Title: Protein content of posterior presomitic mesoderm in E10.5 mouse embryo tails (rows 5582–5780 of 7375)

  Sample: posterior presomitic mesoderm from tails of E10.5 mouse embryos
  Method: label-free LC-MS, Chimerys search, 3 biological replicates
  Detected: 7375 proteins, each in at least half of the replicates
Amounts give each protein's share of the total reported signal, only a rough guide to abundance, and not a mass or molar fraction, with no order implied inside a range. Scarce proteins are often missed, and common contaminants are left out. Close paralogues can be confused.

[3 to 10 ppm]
  5730455P16Rik
  A0A0A0U6W1 Envelope protein
  Agpat5
  Als2
  Anapc11
  Ank2
  Ap1s2
  Arfrp1
  Arhgef18
  Atp2b2
  Atp6v0a2
  B7U582 Heat shock protein 70-2
  Blnk
  Brms1
  Ccdc51
  Chrac1
  Clybl
  Cnep1r1
  Commd1
  Commd10
  Ctdnep1
  Dach1
  Dnajc15
  Dph1
  Dpm3
  Epn2
  Fahd1
  Fam114a1
  Fam20b
  Fam83d
  Fam98c
  Fbh1
  Fbxo11
  Flcn
  Fxyd6
  Gabarapl1
  Gdpd1
  Gpatch1
  Gpbp1
  Hip1r
  Ino80b
  Inpp1
  Kctd20
  Kdelr1
  Kdm4b
  Kifap3
  Knl1
  Lpcat3
  Lsm11
  Marf1
  Mbip
  Med10
  Mef2d
  Mfn2
  Mns1
  Msrb3
  Mtmr14
  Naa38
  Nmnat1
  Nopchap1
  Nsd3
  Nsun4
  Ntpcr
  Ogfod3
  Pacs2
  Pars2
  Pcdh1
  Pcgf6
  Pltp
  Pnkd
  Polr1h
  Polr3k
  Ppp1r37
  Proser1
  Ptdss2
  Pter
  Pts
  Q91WD4 UPF0415 protein C7orf25 homolog
  Qsox1
  R3hcc1l
  Rab4a
  Rpusd3
  Rras
  Serinc1
  Shank1
  Shq1
  Sigmar1
  Sike1
  Sipa1
  Slc27a4
  Slc30a7
  Smtn
  Sntb2
  Specc1
  Stard7
  Strada
  Sts
  Tada3
  Taok2
  Tead2
  Tent4b
  Tmem120a
  Tomm20
  Tor1a
  Trim41
  Tspan13
  Ube2q2
  Ube2t
  Uxs1
  Vars2
  Xylb
  Zbtb8os
  Zfyve1
  Zfyve19
  Znf451

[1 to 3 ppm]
  Akap5
  Akr1c6
  Anxa11
  Arnt
  Atg12
  B130016D09Rik
  Bicra
  Bloc1s1
  Camlg
  Ccdc134
  Cdh6
  Cfh
  Coa3
  Col1a1
  Csad
  Cthrc1
  Dcp1b
  Dlg5
  Eif2s3y
  Fam110a
  Fbrs
  Fbxo28
  Flywch2
  Foxp1
  Foxp4
  Gfod2
  Gm1818
  Golt1b
  Gorab
  Hapln3
  Hdac7
  Hexa
  Hscb
  Inip
  Ints6l
  Iqce
  Kctd3
  Kif14
  Mapkap1
  Mex3d
  Mlxip
  Mocs2
  Naf1
  Natd1
  Nfatc2ip
  Ogfod1
  Phaf1
  Pias1
  Pkd2
  Psmc3ip
  Rce1
  S1pr3
  Sh3bgrl2
  Slc38a1
  Slc38a10
  Slc6a6
  Spint1
  Tars3
  Tbck
  Tcf7
  Tgfb2
  Thap12
  Thtpa
  Tmem199
  Tmem237
  Topors
  Trafd1
  Triap1
  Trim44
  Trmt11
  Tsr3
  Tst
  Ttf1
  Tubgcp5
  Tulp4
  Upf3b
  Washc3
  Wdr45
  Wwc2
  Zbtb12
  Zer1
  Zfc3h1
  Zfp217
  Znf668